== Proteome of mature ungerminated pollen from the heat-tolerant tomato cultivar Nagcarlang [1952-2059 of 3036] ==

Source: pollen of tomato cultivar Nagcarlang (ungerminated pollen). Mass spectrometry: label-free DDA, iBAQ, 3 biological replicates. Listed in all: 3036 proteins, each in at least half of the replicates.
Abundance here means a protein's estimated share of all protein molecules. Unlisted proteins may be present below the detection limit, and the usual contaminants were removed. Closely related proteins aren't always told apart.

Solyc11g072640.3.1 Zinc-binding dehydrogenase (AHRD V3.3 *** A0A162PTR1_9PEZI) (CI238_01373) from Colletotrichum incanum: 17 ppm; Solyc07g047720.3.1 Membrin (AHRD V3.3 *** A0A2G3ALS8_CAPAN) (T459_03073) from Capsicum annuum: 17 ppm; Solyc01g104870.3.1 ENTH/ANTH/VHS superfamily protein (AHRD V3.3 *-* A0A2U1N0Z9_ARTAN) (CTI12_AA320250) from Artemisia annua: 17 ppm; Solyc06g008340.5.1 Adaptin ear-binding coat-associated protein (AHRD V3.11 *** tr (L195_g001832) from Trifolium pratense: 17 ppm; Solyc01g110300.4.1 SH3 domain-containing protein (AHRD V3.3 *** A0A2U1NRE5_ARTAN) (CTI12_AA130200) from Artemisia annua: 17 ppm; Solyc07g006100.4.1 Oxysterol-binding protein-related protein 1D (AHRD V3.3 *** A0A2G3BX83_CAPCH) (A0A2G3BX83): 17 ppm; Solyc08g075810.3.1 AMP-dependent synthetase/ligase (AHRD V3.3 *** A0A200QNF3_9MAGN) (BVC80_8767g16) from Macleaya cordata: 17 ppm; Solyc09g066420.3.1 Ypt/Rab-GAP domain of gyp1p superfamily protein (AHRD V3.3 *** A0A2U1P1B5_ARTAN) (CTI12_AA205540) from Artemisia annua: 17 ppm; Solyc03g019650.3.1 Major facilitator superfamily protein (AHRD V3.3 *-* A0A2U1MHC8_ARTAN) (CTI12_AA379480) from Artemisia annua: 17 ppm; Solyc06g061150.3.1 AP-2 complex subunit mu (AHRD V3.3 *** A0A2G2WK11_CAPBA) (CQW23_14743) from Capsicum baccatum: 16 ppm; Solyc09g098040.3.1 Phosphoglucan, water dikinase, chloroplastic (AHRD V3.3 *** A0A1U8G4P2_CAPAN) (A0A1U8G4P2) from Capsicum annuum: 16 ppm; Solyc01g091190.3.1 5-enolpyruvylshikimate-3-phosphate synthase (Solyc01g091190.3.15-enolpyruvylshikimate): 16 ppm; Solyc04g079280.4.1 Alpha/beta-hydrolases superfamily protein (AHRD V3.3 *** A0A068F542_BRANA) (DARMORV10_A01P04110.1) from Brassica napus: 16 ppm; Solyc01g104220.3.1 Transmembrane emp24 domain-containing protein p24delta3 (AHRD V3.3 *** A0A2G3AUH9_CAPCH) (A0A2G3AUH9): 16 ppm; Solyc05g009160.3.1 Chaperone protein dnaJ 16 (AHRD V3.3 *** A0A1U8ELY3_CAPAN) (T459_26816) from Capsicum annuum: 16 ppm; Solyc04g081400.3.1 plastidic hexokinase (Solyc04g081400.3.1plastidichexokinase): 16 ppm; Solyc03g118690.4.1 Amidase (AHRD V3.3 *** A0A200PTZ2_9MAGN) (BVC80_9071g24) from Macleaya cordata: 16 ppm; Solyc01g080330.5.1 Bax inhibitor 1-related (AHRD V3.11 *-* tr (BVC80_1665g63) from Macleaya cordata: 16 ppm; Solyc05g007190.4.1 SlSUT2 (Solyc05g007190.4.1SlSUT2): 16 ppm; Solyc01g110410.3.1 Ubiquitin fusion degradation protein (AHRD V3.3 *** B3TLZ5_ELAGV) (LOC105059367) from Elaeis guineensis: 16 ppm; Solyc06g005800.3.1 Serine/threonine-protein phosphatase (AHRD V3.3 *** A0A2G2Z893_CAPAN) (T459_16173) from Capsicum annuum: 16 ppm; Solyc06g076660.3.1 proliferating cell nuclear antigen (Solyc06g076660.3.1proliferatingcellnucle): 16 ppm; Solyc02g014350.4.1 P-loop containing nucleoside triphosphate hydrolases superfamily protein (AHRD V3.3 *** F4JCC9_ARATH) (At3g19740) from Arabidopsis thaliana: 16 ppm; Solyc04g080020.4.1 Lysophospholipid acyltransferase LPEA.1 (Solyc04g080020.4.1Lysophospholipidacyltr): 16 ppm.
Solyc03g007320.4.1 Polypyrimidine tract-binding protein-like protein.1 (Solyc03g007320.4.1Polypyrimidinetract-bi): 16 ppm; Solyc08g014480.4.1 Beta-galactosidase (AHRD V3.3 *** A0A1J3H0Q0_NOCCA) (LC_TR2925_c0_g1_i1_g.11641) from Noccaea caerulescens: 16 ppm; Solyc03g097180.3.1 plasma protein (AHRD V3.3 *** AT1G65020.1) (Solyc03g097180.3.1plasmaprotein(AHRDV3.3): 16 ppm; Solyc02g082490.4.1 Protein phosphatase 2C family protein (AHRD V3.3 *** A0A2U1LH09_ARTAN) (CTI12_AA490270) from Artemisia annua: 16 ppm; Solyc10g074800.3.1 Tropomyosin (AHRD V3.3 *** Q9C8R6_ARATH) (MADA3) from Arabidopsis thaliana: 16 ppm; Solyc08g080570.4.1 UDP-glucose 4-epimerase-like protein (AHRD V3.3 *** A0A2K3NI12_TRIPR) (L195_g025989) from Trifolium pratense: 16 ppm; Solyc02g092440.3.1 Mitochondrial outer membrane protein porin 2 (AHRD V3.3 *** A0A1U8FWW1_CAPAN) (T459_06605) from Capsicum annuum: 16 ppm; Solyc04g082790.5.1 DEAD-box ATP-dependent RNA helicase 38 (AHRD V3.11 *** tr (CQW23_24178) from Capsicum baccatum: 16 ppm; Solyc09g090730.2.1 AMT1 (Solyc09g090730.2.1AMT1): 16 ppm; Solyc08g048450.4.1 ornithine aminotransferase (Solyc08g048450.4.1ornithineaminotransfer): 16 ppm; Solyc09g009500.3.1 Alpha/beta-Hydrolases superfamily protein (AHRD V3.3 *** A0A2U1QP59_ARTAN) (CTI12_AA003360) from Artemisia annua: 16 ppm; Solyc01g097010.3.1 RNA-binding KH domain-containing protein (AHRD V3.3 *** A0A1I9LM90_ARATH) (FLK) from Arabidopsis thaliana: 16 ppm; Solyc06g065580.3.1 Uridine kinase (AHRD V3.3 *** K4C7I7_SOLLC) (K4C7I7): 16 ppm; Solyc06g083030.4.1 Carboxypeptidase (AHRD V3.11 *** tr (CQW23_15767) from Capsicum baccatum: 16 ppm; Solyc12g088980.2.1 Transducin/WD40 repeat-like superfamily protein (AHRD V3.3 *** A0A2U1PM75_ARTAN) (CTI12_AA119150) from Artemisia annua: 16 ppm; Solyc05g051400.5.1 Mitochondrial uncoupling protein 6 (AHRD V3.11 *** tr (A0A2G3CG15): 16 ppm; Solyc01g006350.4.1 Callose synthase.1 (Solyc01g006350.4.1Callosesynthase.1): 16 ppm; Solyc02g049070.5.1ribosomalRNAsmallsubun: 16 ppm; Solyc05g015220.3.1 Mannosyl-oligosaccharide glucosidase GC.1 (Solyc05g015220.3.1Mannosyl-oligosacchari): 16 ppm; Solyc12g043110.2.1 LETSW12 (Solyc12g043110.2.1LETSW12): 16 ppm; Solyc11g067230.2.1 Katanin p60 ATPase-containing subunit .1 (Solyc11g067230.2.1Kataninp60ATPase-conta): 16 ppm; Solyc07g007380.4.1 Protein OS-9-like protein (AHRD V3.3 *** A0A2G2Z0D3_CAPAN) (T459_18994) from Capsicum annuum: 16 ppm; Solyc01g094190.3.1 dTDP-4-dehydrorhamnose reductase (AHRD V3.3 *-* A0A200QUJ0_9MAGN) (BVC80_1787g193) from Macleaya cordata: 16 ppm; Solyc01g079410.3.1 Calcium-dependent phosphotriesterase superfamily protein (AHRD V3.3 *** A0A2U1MTE8_ARTAN) (CTI12_AA340090) from Artemisia annua: 16 ppm, found in 2 of 3.
Solyc01g097660.2.1 pectinesterase inhibitor-like (AHRD V3.3 *** A0A1U8H1H8_CAPAN) (A0A1U8H1H8): 16 ppm, found in 2 of 3; Solyc06g082490.4.1 Alpha-1,3-mannosyltransferase ALG2 (AHRD V3.3 *** A0A2K3MSF9_TRIPR) (A0A2K3MSF9) from Trifolium pratense: 16 ppm; Solyc02g021440.4.1 Non-specific serine/threonine protein kinase (AHRD V3.3 *** A0A2G3A4W0_CAPAN) (T459_04390) from Capsicum annuum: 16 ppm; Solyc09g091420.4.1 Inosine triphosphate pyrophosphatase (AHRD V3.3 *** A0A2G2W1Y2_CAPBA) (CQW23_22772) from Capsicum baccatum: 16 ppm, found in 2 of 3; Solyc05g054130.5.1 Mo25-like (AHRD V3.11 *** tr (A0A200QFJ7) from Macleaya cordata: 16 ppm; Solyc06g082840.4.1 Chaperone DnaJ-domain superfamily protein (AHRD V3.3 *-* F4JRF7_ARATH) (AUXILIN-LIKE2) from Arabidopsis thaliana: 15 ppm; Solyc05g047690.3.1 Histone deacetylase complex subunit SAP18 (AHRD V3.3 *** Q6V9I5_SOLCH) (Q6V9I5) from Solanum lycopersicum: 15 ppm, found in 2 of 3; Solyc07g006160.3.1 AFG1-like ATPase family protein (AHRD V3.3 *** A0A2U1Q7V4_ARTAN) (CTI12_AA063090) from Artemisia annua: 15 ppm; Solyc02g069640.4.1 Gamma-soluble NSF attachment protein (AHRD V3.11 *** tr (A0A2G3D4B3): 15 ppm; Solyc09g065810.3.1 Guanylate-binding protein (AHRD V3.3 *** A0A200Q4F7_9MAGN) (BVC80_441g111) from Macleaya cordata: 15 ppm; Solyc02g087290.3.1 Alpha-mannosidase (AHRD V3.3 *** A0A2G2XIC1_CAPBA) (CQW23_05730) from Capsicum baccatum: 15 ppm; Solyc02g062790.3.1 Proline-rich receptor-like protein kinase PERK7 (AHRD V3.3 *** A0A2G3A4A7_CAPAN) (T459_04134) from Capsicum annuum: 15 ppm; Solyc06g048590.3.1 Transmembrane receptor (AHRD V3.3 *** A0A200Q182_9MAGN) (BVC80_1403g14) from Macleaya cordata: 15 ppm; Solyc01g100740.4.1 Xaa-pro aminopeptidase (AHRD V3.3 *** A0A1J9S034_9PEZI) (BKCO1_2600084) from Diplodia corticola: 15 ppm; Solyc12g096400.2.1 Plant calmodulin-binding-like protein (AHRD V3.3 *-* G7L455_MEDTR) (11437018) from Medicago truncatula: 15 ppm; Solyc01g067370.3.1 TSB (Solyc01g067370.3.1TSB): 15 ppm; Solyc01g099280.3.1 Sucrose nonfermenting 4-like protein (AHRD V3.3 *** A0A1U8DUB7_CAPAN) (T459_32976) from Capsicum annuum: 15 ppm; Solyc01g098630.3.1 Mitochondrial inner membrane translocase complex, subunit Tim44-related protein (AHRD V3.3 *** B3H4A1_ARATH) (B3H4A1) from Arabidopsis thaliana: 15 ppm; Solyc10g081150.3.1 COP9 signalosome complex subunit 2 (AHRD V3.3 *** A0A2G2YNH5_CAPAN) (T459_26396) from Capsicum annuum: 15 ppm; Solyc04g079310.4.1 RNA-binding protein 47C (AHRD V3.3 *** A0A2U1PUZ3_ARTAN) (CTI12_AA111230) from Artemisia annua: 15 ppm; Solyc01g099410.3.1 Histone H2A (AHRD V3.3 *** A0A0H5QLQ1_9EUKA) (A0A0H5QLQ1) from Spongospora subterranea: 15 ppm, found in 2 of 3; Solyc01g066520.3.1 Dihydrolipoamide acetyltransferase component of pyruvate dehydrogenase complex (AHRD V3.3 *** A0A024B875_SOLTU) (BCE2) from Solanum lycopersicum: 15 ppm; Solyc10g160360.1.1 Expp1 protein (AHRD V3.11 *** tr (Q8VZ18) from Arabidopsis thaliana: 15 ppm, found in 2 of 3; Solyc02g067010.3.1 ARF guanine-nucleotide exchange factor GN.1 (Solyc02g067010.3.1ARFguanine-nucleotidee): 15 ppm.
Solyc06g076950.3.1 Inositol 3-kinase (AHRD V3.3 *** A0A2G3CBP8_CAPCH) (A0A2G3CBP8): 15 ppm; Solyc11g072950.3.1 E3 UFM1-protein ligase 1-like protein (AHRD V3.3 *** A0A2G3B9Y7_CAPCH) (A0A2G3B9Y7): 15 ppm; Solyc09g082650.4.1 1,2-dihydroxy-3-keto-5-methylthiopentene dioxygenase (AHRD V3.3 *** A8UGP3_SOLTU) (A8UGP3) from Solanum lycopersicum: 15 ppm; Solyc12g036810.3.1 Kinesin-like protein (AHRD V3.3 *** S8DSZ5_9LAMI) (M569_11869) from Genlisea aurea: 15 ppm; Solyc09g056360.3.1 Cytochrome b5.1 (Solyc09g056360.3.1Cytochromeb5.1): 15 ppm; Solyc12g005760.2.1 Peroxisome biogenesis protein 22 (AHRD V3.3 *** A0A1U8EC78_CAPAN) (T459_23962) from Capsicum annuum: 15 ppm, found in 2 of 3; Solyc01g080350.3.1 Mo25 family protein (AHRD V3.3 *** Q3E9D4_ARATH) (At5g18940) from Arabidopsis thaliana: 15 ppm; Solyc01g005430.3.1 Plant ubx domain-containing protein 2 (AHRD V3.3 *** A0A1J6HWL3_NICAT) (PUX2) from Nicotiana attenuata: 15 ppm; Solyc03g112450.4.1 signal recognition particle receptor subunit beta-like (AHRD V3.3 *** A0A2I4DDJ1_9ROSI) (LOC108979088) from Juglans regia: 15 ppm; Solyc10g081940.2.1 Exocyst subunit Exo70 family protein (AHRD V3.3 *** A0A1S3WZ57_TOBAC) (LOC107759479) from Nicotiana tabacum: 15 ppm; Solyc06g069470.3.1 Glycerophosphodiester phosphodiesterase GDPD5 (AHRD V3.3 *** A0A2G2WM22_CAPBA) (CQW23_15443) from Capsicum baccatum: 15 ppm; Solyc09g005310.3.1 LIMR family protein (AHRD V3.3 *** A0A1U8EDR8_CAPAN) (T459_23441) from Capsicum annuum: 15 ppm; Solyc10g081600.2.1 rhomboid-like protein 15 (AHRD V3.3 *** A0A2I4GY62_9ROSI) (LOC109011904) from Juglans regia: 15 ppm; Solyc03g111830.4.1 Protein-L-isoaspartate O-methyltransferase (AHRD V3.3 *** A0A2G2X8E9_CAPBA),Pfam:PF01135 (A0A2G2X8E9) from Capsicum baccatum: 15 ppm; Solyc12g098740.2.1 clathrin interactor EPSIN 2-like (AHRD V3.3 *** A0A2I4ETK3_9ROSI) (LOC108992581) from Juglans regia: 15 ppm; Solyc10g006020.3.1 Mitochondrial import inner membrane translocase subunit TIM50 (AHRD V3.3 *** A0A1U8EN68_CAPAN) (T459_24660) from Capsicum annuum: 15 ppm; Solyc08g068440.4.1 Lipoyl synthase, mitochondrial (AHRD V3.3 *** A0A2G2Z3Q6_CAPAN) (A0A2G2Z3Q6) from Capsicum annuum: 15 ppm; Solyc08g082290.4.1 Membrane insertase (AHRD V3.3 *** A0A2U1QMK8_ARTAN) (CTI12_AA010620) from Artemisia annua: 15 ppm; Solyc10g006980.3.1 3-deoxy-manno-octulosonate cytidylyltransferase (AHRD V3.3 *** KDSB_MAIZE) (Solyc10g006980.3.13-deoxy-manno-octuloso): 15 ppm; Solyc04g064760.3.1 Carboxypeptidase (AHRD V3.3 *** A0A1U8GE15_CAPAN) (T459_12323) from Capsicum annuum: 15 ppm; Solyc11g008340.3.1 Exocyst complex component SEC8 (AHRD V3.11 *** tr (A0A2G3B0U3): 15 ppm; Solyc07g150145.2.1proteophosphoglycan-li: 15 ppm; Solyc03g032070.3.1 RuvB-like helicase (AHRD V3.3 *** A0A2G3CKP2_CAPCH) (A0A2G3CKP2): 15 ppm; Solyc04g008640.3.1 conserved oligomeric Golgi complex subunit 3 (AHRD V3.3 *** A0A2I4FHP6_9ROSI) (LOC108998875) from Juglans regia: 15 ppm.
Solyc01g080940.3.1 5-hydroxyisourate hydrolase (AHRD V3.3 *** S8EER2_9LAMI) (M569_03712) from Genlisea aurea: 14 ppm; Solyc08g075300.4.1 Protein decapping 5 (AHRD V3.3 *-* A0A2G3B6L4_CAPCH) (A0A2G3B6L4): 14 ppm; Solyc01g112280.3.1 partialaminoacylase-1 (Solyc01g112280.3.1partialaminoacylase-1): 14 ppm; Solyc05g055870.3.1 F-box domain, Phloem protein 2-like protein (AHRD V3.3 *** A0A2U1PQ05_ARTAN) (A0A2U1PQ05) from Artemisia annua: 14 ppm; Solyc04g078890.5.1 Coenzyme Q-binding protein (AHRD V3.11 *** tr (CTI12_AA612990) from Artemisia annua: 14 ppm; Solyc03g007490.3.1 Cytochrome c oxidase assembly protein COX16 (AHRD V3.3 *-* A0A2U1MEP7_ARTAN) (CTI12_AA389140) from Artemisia annua: 14 ppm, found in 2 of 3; Solyc07g032080.3.1 V-type proton ATPase subunit a (AHRD V3.3 *** A0A200RCE4_9MAGN) (BVC80_1195g19) from Macleaya cordata: 14 ppm; Solyc03g098500.4.1 ARF GTPase-activating domain-containing protein (AHRD V3.3 *-* A0A1Y1HWJ5_KLENI) (KFL_001320220) from Klebsormidium nitens: 14 ppm; Solyc03g115820.3.1 Ribulose-phosphate 3-epimerase-like (AHRD V3.3 *** A0A200QP25_9MAGN) (BVC80_1777g36) from Macleaya cordata: 14 ppm, found in 2 of 3; Solyc01g094010.3.1 Alpha/beta-hydrolases superfamily protein (AHRD V3.3 *** A0A2U1LX98_ARTAN) (CTI12_AA443370) from Artemisia annua: 14 ppm; Solyc06g073760.3.1 Glycosyl hydrolase family protein (AHRD V3.3 *** A0A1P8BG25_ARATH) (BGLC1) from Arabidopsis thaliana: 14 ppm; Solyc02g093910.3.1 Kelch repeat-containing protein (AHRD V3.3 *** A0A2G3DAA9_CAPCH) (A0A2G3DAA9): 14 ppm.